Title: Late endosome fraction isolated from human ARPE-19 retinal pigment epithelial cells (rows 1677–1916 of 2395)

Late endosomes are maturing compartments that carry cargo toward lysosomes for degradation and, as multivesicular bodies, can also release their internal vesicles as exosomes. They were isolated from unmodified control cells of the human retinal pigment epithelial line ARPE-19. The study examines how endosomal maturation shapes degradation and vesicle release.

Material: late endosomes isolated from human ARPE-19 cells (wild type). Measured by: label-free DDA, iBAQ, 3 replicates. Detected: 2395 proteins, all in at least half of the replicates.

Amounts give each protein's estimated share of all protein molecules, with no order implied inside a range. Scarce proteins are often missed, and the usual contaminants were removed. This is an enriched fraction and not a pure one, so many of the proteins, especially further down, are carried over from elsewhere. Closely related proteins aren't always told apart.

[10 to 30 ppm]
- ABCA2 ATP-binding cassette sub-family A member 2 [Q9BZC7]: known location: endosome membrane and lysosome
- ABCE1 ATP-binding cassette sub-family E member 1 [P61221]: known location: cytoplasm and mitochondrion
- ABHD16A Phosphatidylserine lipase ABHD16A [O95870]: known location: membrane
- ACAA1 3-ketoacyl-CoA thiolase, peroxisomal [P09110]: known location: peroxisome
- ACAT1 Acetyl-CoA acetyltransferase, mitochondrial [P24752]: known location: mitochondrion
- ACAT2 Acetyl-CoA acetyltransferase, cytosolic [Q9BWD1]: known location: cytoplasm and cytosol
- ACVR1 Activin receptor type-1 [Q04771]: known location: membrane
- ADSS2 Adenylosuccinate synthetase isozyme 2 [P30520]: known location: cytoplasm and mitochondrion
- AFTPH Aftiphilin [Q6ULP2]: known location: cytoplasm and perinuclear region
- AHCYL1 S-adenosylhomocysteine hydrolase-like protein 1 [O43865]: known location: endoplasmic reticulum and cytoplasm
- AMFR E3 ubiquitin-protein ligase AMFR [Q9UKV5]: known location: endoplasmic reticulum
- ANGPTL1 Angiopoietin-related protein 1 [O95841]: known location: secreted
- ANKLE2 Ankyrin repeat and LEM domain-containing protein 2 [Q86XL3]: known location: endoplasmic reticulum
- AP3D1 AP-3 complex subunit delta-1 [O14617]: known location: cytoplasm and Golgi
- APLP1 Amyloid beta precursor like protein 1 [P51693]: known location: cell membrane and cytoplasm
- APRT Adenine phosphoribosyltransferase [P07741]: known location: cytoplasm
- ARPC1A Actin-related protein 2/3 complex subunit 1A [Q92747]: known location: cytoplasm and cytoskeleton
- ARRB2 Beta-arrestin-2 [P32121]: known location: cytoplasm and nucleus
- ARSB Arylsulfatase B [P15848]: known location: lysosome and cell surface
- ATP11B Phospholipid-transporting ATPase IF [Q9Y2G3]: known location: recycling endosome membrane and early endosome
- ATP13A2 Polyamine-transporting ATPase 13A2 [Q9NQ11]: known location: lysosome and late endosome membrane
- B4GALT7 Beta-1,4-galactosyltransferase 7 [Q9UBV7]: known location: Golgi
- BAX Apoptosis regulator BAX [Q07812]: known location: mitochondrion and cytoplasm
- BCL2L12 Bcl-2-like protein 12 [Q9HB09]
- BICD1 Protein bicaudal D homolog 1 [Q96G01]: known location: Golgi
- BORCS8 BLOC-1-related complex subunit 8 [Q96FH0]: known location: lysosome
- BTN3A3 Butyrophilin subfamily 3 member A3 [O00478]: known location: cell membrane
- C6orf47 Uncharacterized protein C6orf47 [O95873]
- CACYBP Calcyclin-binding protein [Q9HB71]: known location: nucleus and cytoplasm
- CALCOCO2 Calcium-binding and coiled-coil domain-containing protein 2 [Q13137]: known location: cytoplasm and perinuclear region
- CAP1 Adenylyl cyclase-associated protein 1 [Q01518]: known location: cell membrane
- CCDC186 Coiled-coil domain-containing protein 186 [Q7Z3E2]
- CCDC50 Coiled-coil domain-containing protein 50 [Q8IVM0]: known location: cytoplasm
- CCT5 T-complex protein 1 subunit epsilon [P48643]: known location: cytoplasm and cytoskeleton
- CD320 CD320 antigen [Q9NPF0]: known location: cell membrane
- CFL2 Cofilin-2 [Q9Y281]: known location: nucleus and cytoplasm
- CHPF2 Chondroitin sulfate glucuronyltransferase [Q9P2E5]: known location: Golgi
- CNPY3 Protein canopy homolog 3 [Q9BT09]: known location: endoplasmic reticulum
- COL4A1 Collagen alpha-1(IV) chain [P02462]: known location: secreted and extracellular space
- CTDSP1 Carboxy-terminal domain RNA polymerase II polypeptide A small phosphatase 1 [Q9GZU7]: known location: nucleus
- CYP2U1 Cytochrome P450 2U1 [Q7Z449]: known location: endoplasmic reticulum and microsome membrane
- DCUN1D3 DCN1-like protein 3 [Q8IWE4]: known location: cell membrane and cytoplasm
- DDR1 Epithelial discoidin domain-containing receptor 1 [Q08345]: known location: cell membrane and secreted
- DDX5 Probable ATP-dependent RNA helicase DDX5 [P17844]: known location: nucleus and nucleolus
- DLD Dihydrolipoyl dehydrogenase, mitochondrial [P09622]: known location: mitochondrion and nucleus
- DNAH5 Dynein axonemal heavy chain 5 [Q8TE73]: known location: cytoplasm and cytoskeleton
- DNAJA1 DnaJ homolog subfamily A member 1 [P31689]: known location: membrane and cytoplasm
- DPY19L1 Protein C-mannosyl-transferase DPY19L1 [Q2PZI1]: known location: endoplasmic reticulum
- EFCAB14 EF-hand calcium-binding domain-containing protein 14 [O75071]
- EFNB2 Ephrin-B2 [P52799]: known location: cell membrane and cell junction
- EIF2S1 Eukaryotic translation initiation factor 2 subunit 1 [P05198]: known location: cytoplasm and stress granule
- ELAPOR2 Endosome/lysosome-associated apoptosis and autophagy regulator family member 2 [A8MWY0]: known location: cell membrane
- EMC3 ER membrane protein complex subunit 3 [Q9P0I2]: known location: endoplasmic reticulum
- EMP3 Epithelial membrane protein 3 [P54852]: known location: membrane
- ENPP1 Ectonucleotide pyrophosphatase/phosphodiesterase family member 1 [P22413]: known location: cell membrane and basolateral cell membrane
- EPHB2 Ephrin type-B receptor 2 [P29323]: known location: cell membrane and cell projection
- EPHB4 Ephrin type-B receptor 4 [P54760]: known location: cell membrane
- ERBB4 Receptor tyrosine-protein kinase erbB-4 [Q15303]: known location: cell membrane and nucleus
- ETF1 Eukaryotic peptide chain release factor subunit 1 [P62495]: known location: cytoplasm
- EWSR1 RNA-binding protein EWS [Q01844]: known location: nucleus and cytoplasm
- EXOC2 Exocyst complex component 2 [Q96KP1]: known location: midbody and midbody ring
- FABP5 Fatty acid-binding protein 5 [Q01469]: known location: cytoplasm and nucleus
- FAM241B Protein FAM241B [Q96D05]: known location: membrane
- FARP2 FERM, ARHGEF and pleckstrin domain-containing protein 2 [O94887]
- FASN Fatty acid synthase [P49327]: known location: cytoplasm and melanosome
- FAT1 Protocadherin Fat 1 [Q14517]: known location: cell membrane and nucleus
- FEN1 Flap endonuclease 1 [P39748]: known location: nucleus and nucleolus
- FIBP Acidic fibroblast growth factor intracellular-binding protein [O43427]: known location: nucleus and endomembrane system
- FLNB Filamin-B [O75369]: known location: cytoplasm and cell cortex
- FNDC3B Fibronectin type III domain-containing protein 3B [Q53EP0]: known location: membrane
- FSTL3 Follistatin-related protein 3 [O95633]: known location: secreted and nucleus
- FZD6 Frizzled-6 [O60353]: known location: membrane and cell membrane
- GDAP1 Ganglioside-induced differentiation-associated protein 1 [Q8TB36]: known location: mitochondrion and cytoplasm
- GIPC1 PDZ domain-containing protein GIPC1 [O14908]: known location: cytoplasm and membrane
- GNA12 Guanine nucleotide-binding protein subunit alpha-12 [Q03113]: known location: cell membrane and lateral cell membrane
- GOLPH3 Golgi phosphoprotein 3 [Q9H4A6]: known location: Golgi and mitochondrion
- GXYLT1 Glucoside xylosyltransferase 1 [Q4G148]: known location: membrane
- HARS1 Histidine--tRNA ligase, cytoplasmic [P12081]: known location: cytoplasm
- HEATR5B HEAT repeat-containing protein 5B [Q9P2D3]: known location: cytoplasm and perinuclear region
- HNRNPA1/HNRNPA1L2 Heterogeneous nuclear ribonucleoprotein A1 [P09651]: known location: nucleus and cytoplasm
- HNRNPD Heterogeneous nuclear ribonucleoprotein D0 [Q14103]: known location: nucleus and cytoplasm
- HNRNPM Heterogeneous nuclear ribonucleoprotein M [P52272]: known location: nucleus and nucleolus
- HSDL1 Inactive hydroxysteroid dehydrogenase-like protein 1 [Q3SXM5]: known location: mitochondrion
- HSPA4L Heat shock 70 kDa protein 4L [O95757]: known location: cytoplasm and nucleus
- IFT140 Intraflagellar transport protein 140 homolog [Q96RY7]: known location: cytoplasm and cytoskeleton
- IL1RAP Interleukin-1 receptor accessory protein [Q9NPH3]: known location: cell membrane and secreted
- IL6ST Interleukin-6 receptor subunit beta [P40189]: known location: cell membrane and secreted
- INPP5K Inositol polyphosphate 5-phosphatase K [Q9BT40]: known location: endoplasmic reticulum and cytoplasm
- ITGA4 Integrin alpha-4 [P13612]: known location: membrane
- ITGB1BP1 Integrin beta-1-binding protein 1 [O14713]: known location: nucleus and cytoplasm
- KRIT1 Krev interaction trapped protein 1 [O00522]: known location: cytoplasm and cytoskeleton
- LANCL2 LanC-like protein 2 [Q9NS86]: known location: nucleus and cytoplasm
- LDAH Lipid droplet-associated hydrolase [Q9H6V9]: known location: lipid droplet and endoplasmic reticulum
- LIMA1 LIM domain and actin-binding protein 1 [Q9UHB6]: known location: cytoplasm and cell junction
- LLGL1 Lethal(2) giant larvae protein homolog 1 [Q15334]: known location: early endosome membrane and Golgi
- LRRC8D Volume-regulated anion channel subunit LRRC8D [Q7L1W4]: known location: cell membrane and endoplasmic reticulum
- LTBP3 Latent-transforming growth factor beta-binding protein 3 [Q9NS15]: known location: secreted and extracellular space
- MFRP Membrane frizzled-related protein [Q9BY79]: known location: apical cell membrane
- MFSD14A Hippocampus abundant transcript 1 protein [Q96MC6]: known location: membrane
- MGAT5 Alpha-1,6-mannosylglycoprotein 6-beta-N-acetylglucosaminyltransferase A [Q09328]: known location: Golgi and secreted
- MOSPD2 Motile sperm domain-containing protein 2 [Q8NHP6]: known location: endoplasmic reticulum
- MSRA Mitochondrial peptide methionine sulfoxide reductase [Q9UJ68]: known location: mitochondrion and cytoplasm
- MTMR1 Phosphatidylinositol-3-phosphate phosphatase MTMR1 [Q13613]: known location: cell membrane and cytoplasm
- MYH10 Myosin-10 [P35580]: known location: cell projection and lamellipodium
- MYO1B Unconventional myosin-Ib [O43795]
- MYO1D Unconventional myosin-Id [O94832]: known location: cytoplasm and perikaryon
- MYO5A Unconventional myosin-Va [Q9Y4I1]
- MYO7A Unconventional myosin-VIIa [Q13402]: known location: cytoplasm and cell cortex
- NAMPT Nicotinamide phosphoribosyltransferase [P43490]: known location: nucleus and cytoplasm
- NAT8L N-acetylaspartate synthetase [Q8N9F0]: known location: cytoplasm and microsome membrane
- NCOA4 Nuclear receptor coactivator 4 [Q13772]: known location: cytoplasmic vesicle and autophagosome
- NDUFA4 Cytochrome c oxidase subunit NDUFA4 [O00483]: known location: mitochondrion
- NECAP2 Adaptin ear-binding coat-associated protein 2 [Q9NVZ3]: known location: cytoplasmic vesicle and clathrin-coated vesicle membrane
- NLGN4X/NLGN4Y Neuroligin-4, X-linked [Q8N0W4]: known location: cell membrane and postsynaptic density membrane
- NPDC1 Neural proliferation differentiation and control protein 1 [Q9NQX5]: known location: membrane
- NT5C3A Cytosolic 5'-nucleotidase 3A [Q9H0P0]: known location: cytoplasm and endoplasmic reticulum
- OGFOD3 2-oxoglutarate and iron-dependent oxygenase domain-containing protein 3 [Q6PK18]: known location: membrane
- OSBPL9 Oxysterol-binding protein-related protein 9 [Q96SU4]: known location: late endosome membrane and Golgi
- P4HA2 Prolyl 4-hydroxylase subunit alpha-2 [O15460]: known location: endoplasmic reticulum
- PA2G4 Proliferation-associated protein 2G4 [Q9UQ80]: known location: cytoplasm and nucleus
- PACSIN3 Protein kinase C and casein kinase substrate in neurons protein 3 [Q9UKS6]: known location: cytoplasm and cell membrane
- PAG1 Phosphoprotein associated with glycosphingolipid-enriched microdomains 1 [Q9NWQ8]: known location: cell membrane
- PAK4 Serine/threonine-protein kinase PAK 4 [O96013]: known location: cytoplasm
- PANX1 Pannexin-1 [Q96RD7]: known location: cell membrane and endoplasmic reticulum
- PARK7 Parkinson disease protein 7 [Q99497]: known location: cell membrane and cytoplasm
- PARVA Alpha-parvin [Q9NVD7]: known location: cell junction and focal adhesion
- PCBP1 Poly(rC)-binding protein 1 [Q15365]: known location: nucleus and cytoplasm
- PCDH7 Protocadherin-7 [O60245]: known location: cell membrane
- PFKFB2 6-phosphofructo-2-kinase/fructose-2,6-bisphosphatase 2 [O60825]
- PFN1 Profilin-1 [P07737]: known location: cytoplasm and cytoskeleton
- PI4K2B Phosphatidylinositol 4-kinase type 2-beta [Q8TCG2]: known location: cytoplasm and cytosol
- PIEZO1 Piezo-type mechanosensitive ion channel component 1 [Q92508]: known location: endoplasmic reticulum and cell membrane
- PIK3IP1 Phosphoinositide-3-kinase-interacting protein 1 [Q96FE7]: known location: cell membrane
- PIP4K2A Phosphatidylinositol 5-phosphate 4-kinase type-2 alpha [P48426]: known location: cell membrane and nucleus
- PIP4K2B Phosphatidylinositol 5-phosphate 4-kinase type-2 beta [P78356]: known location: endoplasmic reticulum and cell membrane
- PIP5K1A/PIPSL Phosphatidylinositol 4-phosphate 5-kinase type-1 alpha [Q99755]: known location: cell membrane and cytoplasm
- PLBD2 Putative phospholipase B-like 2 [Q8NHP8]: known location: lysosome
- PLPP4 Phospholipid phosphatase 4 [Q5VZY2]: known location: membrane
- PLXNB1 Plexin-B1 [O43157]: known location: cell membrane and secreted
- POGLUT2 Protein O-glucosyltransferase 2 [Q6UW63]: known location: endoplasmic reticulum
- PPP1R16A Protein phosphatase 1 regulatory subunit 16A [Q96I34]: known location: cell membrane
- PPP2R1A Serine/threonine-protein phosphatase 2A 65 kDa regulatory subunit A alpha isoform [P30153]: known location: cytoplasm and nucleus
- PRKACB/PRKACA cAMP-dependent protein kinase catalytic subunit beta [P22694]: known location: cytoplasm and cell membrane
- PRKCA Protein kinase C alpha type [P17252]: known location: cytoplasm and cell membrane
- PRKCI Protein kinase C iota type [P41743]: known location: cytoplasm and membrane
- PSMA3 Proteasome subunit alpha type-3 [P25788]: known location: cytoplasm and nucleus
- PSMA4 Proteasome subunit alpha type-4 [P25789]: known location: cytoplasm and nucleus
- PSMB1 Proteasome subunit beta type-1 [P20618]: known location: cytoplasm and nucleus
- PSMD7 26S proteasome non-ATPase regulatory subunit 7 [P51665]
- PTMS Parathymosin [P20962]
- PTPRJ Receptor-type tyrosine-protein phosphatase eta [Q12913]: known location: cell membrane and cell projection
- RFTN1 Raftlin [Q14699]: known location: cell membrane and cytoplasm
- RGS20 Regulator of G-protein signaling 20 [O76081]: known location: membrane and nucleus
- RINT1 RAD50-interacting protein 1 [Q6NUQ1]: known location: cytoplasm and endoplasmic reticulum
- RUFY1 RUN and FYVE domain-containing protein 1 [Q96T51]: known location: early endosome membrane
- SAR1A/SAR1B Small COPII coat GTPase SAR1A [Q9NR31]: known location: endoplasmic reticulum and Golgi
- SCFD2 Sec1 family domain-containing protein 2 [Q8WU76]
- SEC24A Protein transport protein Sec24A [O95486]: known location: cytoplasmic vesicle and copii-coated vesicle membrane
- SEMA3B Semaphorin-3B [Q13214]: known location: secreted and endoplasmic reticulum
- SEPTIN11/SEPTIN6 Septin-11 [Q9NVA2]: known location: cytoplasm and cytoskeleton
- SEPTIN8 Septin-8 [Q92599]: known location: cytoplasm and cytoskeleton
- SERINC3 Serine incorporator 3 [Q13530]: known location: cell membrane and Golgi
- SIL1 Nucleotide exchange factor SIL1 [Q9H173]: known location: endoplasmic reticulum
- SLC1A5 Neutral amino acid transporter B(0) [Q15758]: known location: cell membrane and melanosome
- SLC25A11 Mitochondrial 2-oxoglutarate/malate carrier protein [Q02978]: known location: mitochondrion
- SLC35E2B/SLC35E2A Solute carrier family 35 member E2B [P0CK96]: known location: membrane
- SLC39A11 Zinc transporter ZIP11 [Q8N1S5]: known location: cell membrane and nucleus
- SLC4A4 Electrogenic sodium bicarbonate cotransporter 1 [Q9Y6R1]: known location: basolateral cell membrane and cell membrane
- SLC6A8 Sodium- and chloride-dependent creatine transporter 1 [P48029]: known location: cell membrane and apical cell membrane
- SNX30 Sorting nexin-30 [Q5VWJ9]: known location: early endosome membrane
- SNX4 Sorting nexin-4 [O95219]: known location: early endosome membrane
- SQLE Squalene monooxygenase [Q14534]: known location: microsome membrane and endoplasmic reticulum
- STK24 Serine/threonine-protein kinase 24 [Q9Y6E0]: known location: cytoplasm and nucleus
- STRADB STE20-related kinase adapter protein beta [Q9C0K7]: known location: nucleus and cytoplasm
- SWAP70 Switch-associated protein 70 [Q9UH65]: known location: cytoplasm and cell membrane
- SYTL5 Synaptotagmin-like protein 5 [Q8TDW5]: known location: membrane
- TARS1 Threonine--tRNA ligase 1, cytoplasmic [P26639]: known location: cytoplasm
- TBC1D10B TBC1 domain family member 10B [Q4KMP7]: known location: cytoplasm and cell membrane
- TM2D3 TM2 domain-containing protein 3 [Q9BRN9]: known location: membrane
- TMEM185B/TMEM185A Transmembrane protein 185B [Q9H7F4]: known location: membrane
- TMEM248 Transmembrane protein 248 [Q9NWD8]: known location: membrane
- TMEM259 Membralin [Q4ZIN3]: known location: endoplasmic reticulum
- TMTC3 Protein O-mannosyl-transferase TMTC3 [Q6ZXV5]: known location: membrane and endoplasmic reticulum
- TNFRSF10B Tumor necrosis factor receptor superfamily member 10B [O14763]: known location: membrane
- TRAPPC11 Trafficking protein particle complex subunit 11 [Q7Z392]: known location: Golgi
- TRIOBP TRIO and F-actin-binding protein [Q9H2D6]: known location: nucleus and cytoplasm
- UBA1 Ubiquitin-like modifier-activating enzyme 1 [P22314]: known location: cytoplasm and mitochondrion
- UBAC2 Ubiquitin-associated domain-containing protein 2 [Q8NBM4]: known location: endoplasmic reticulum
- UBE2N/UBE2NL Ubiquitin-conjugating enzyme E2 N [P61088]: known location: nucleus and cytoplasm
- USP33 Ubiquitin carboxyl-terminal hydrolase 33 [Q8TEY7]: known location: cytoplasm and perinuclear region
- USP46 Ubiquitin carboxyl-terminal hydrolase 46 [P62068]: known location: cytoplasm
- USP5 Ubiquitin carboxyl-terminal hydrolase 5 [P45974]: known location: cytoplasm and stress granule
- VEZT Vezatin [Q9HBM0]: known location: cell membrane and cell projection
- VPS11 Vacuolar protein sorting-associated protein 11 homolog [Q9H270]: known location: endosome and late endosome membrane
- VPS26B Vacuolar protein sorting-associated protein 26B [Q4G0F5]: known location: cytoplasm and membrane
- VPS33B Vacuolar protein sorting-associated protein 33B [Q9H267]: known location: late endosome membrane and lysosome
- VPS4B Vacuolar protein sorting-associated protein 4B [O75351]: known location: late endosome membrane
- VSIG10 V-set and immunoglobulin domain-containing protein 10 [Q8N0Z9]: known location: membrane
- VTA1 Vacuolar protein sorting-associated protein VTA1 homolog [Q9NP79]: known location: cytoplasm and endosome membrane
- WLS Protein wntless homolog [Q5T9L3]: known location: Golgi and cytoplasmic vesicle membrane
- XRCC5 X-ray repair cross-complementing protein 5 [P13010]: known location: nucleus and nucleolus
- XRN2 5'-3' exoribonuclease 2 [Q9H0D6]: known location: nucleus and nucleolus
- YARS1 Tyrosine--tRNA ligase, cytoplasmic [P54577]: known location: cytoplasm and nucleus
- ZC3HAV1 Zinc finger CCCH-type antiviral protein 1 [Q7Z2W4]: known location: cytoplasm and nucleus
- ZYX Zyxin [Q15942]: known location: cytoplasm and cytoskeleton

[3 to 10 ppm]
- ABCD4 Lysosomal cobalamin transporter ABCD4 [O14678]: known location: endoplasmic reticulum and lysosome
- ACBD5 Acyl-CoA-binding domain-containing protein 5 [Q5T8D3]: known location: peroxisome
- ADH5 Alcohol dehydrogenase class-3 [P11766]: known location: cytoplasm
- AP1G2 AP-1 complex subunit gamma-like 2 [O75843]: known location: Golgi and cytoplasmic vesicle membrane
- ATG9A Autophagy-related protein 9A [Q7Z3C6]: known location: preautophagosomal structure membrane and cytoplasmic vesicle
- B3GALNT1 UDP-GalNAc:beta-1,3-N-acetylgalactosaminyltransferase 1 [O75752]: known location: Golgi
- COL12A1 Collagen alpha-1(XII) chain [Q99715]: known location: secreted and extracellular space
- COL8A1 Collagen alpha-1(VIII) chain [P27658]: known location: secreted and extracellular space
- CSNK1A1 Casein kinase I isoform alpha [P48729]: known location: cytoplasm and cytoskeleton
- DTNB Dystrobrevin beta [O60941]: known location: cytoplasm and postsynaptic density
- FN1 Fibronectin [P02751]: known location: secreted and extracellular space
- GMFB Glia maturation factor beta [P60983]
- GPC6 Glypican-6 [Q9Y625]: known location: cell membrane and secreted
- H2BC21 Histone H2B type 2-E [Q16778]: known location: nucleus and chromosome
- HLA-E HLA class I histocompatibility antigen, alpha chain E [P13747]: known location: cell membrane and Golgi
- HYCC1 Hyccin [Q9BYI3]: known location: cytoplasm and cytosol
- ITGB8 Integrin beta-8 [P26012]: known location: cell membrane
- KLC1 Kinesin light chain 1 [Q07866]: known location: cell projection and growth cone
- LUC7L2 Putative RNA-binding protein Luc7-like 2 [Q9Y383]: known location: nucleus and nucleoplasm
- MAN1A1 Mannosyl-oligosaccharide 1,2-alpha-mannosidase IA [P33908]: known location: Golgi
- NDST1 Bifunctional heparan sulfate N-deacetylase/N-sulfotransferase 1 [P52848]: known location: Golgi
- NOS1AP Carboxyl-terminal PDZ ligand of neuronal nitric oxide synthase protein [O75052]: known location: cell projection and filopodium
- PEPD Xaa-Pro dipeptidase [P12955]
- PI4KA Phosphatidylinositol 4-kinase alpha [P42356]: known location: cytoplasm and cell membrane
- PTPRF Receptor-type tyrosine-protein phosphatase F [P10586]: known location: membrane
- SDF2L1 Stromal cell-derived factor 2-like protein 1 [Q9HCN8]: known location: endoplasmic reticulum
- SYT17 Synaptotagmin-17 [Q9BSW7]: known location: membrane
- TAPT1 Transmembrane anterior posterior transformation protein 1 homolog [Q6NXT6]: known location: cytoplasm and cytoskeleton
- TBC1D10A TBC1 domain family member 10A [Q9BXI6]: known location: cell projection and microvillus
- TRAPPC8 Trafficking protein particle complex subunit 8 [Q9Y2L5]: known location: Golgi
- TUFM Elongation factor Tu, mitochondrial [P49411]: known location: mitochondrion
- UGP2 UTP--glucose-1-phosphate uridylyltransferase [Q16851]: known location: cytoplasm
- UXS1 UDP-glucuronic acid decarboxylase 1 [Q8NBZ7]: known location: Golgi
- WDR20 WD repeat-containing protein 20 [Q8TBZ3]: known location: cytoplasm and nucleus
- ZNF492/ZNF98/ZNF253 Zinc finger protein 492 [Q9P255]: known location: nucleus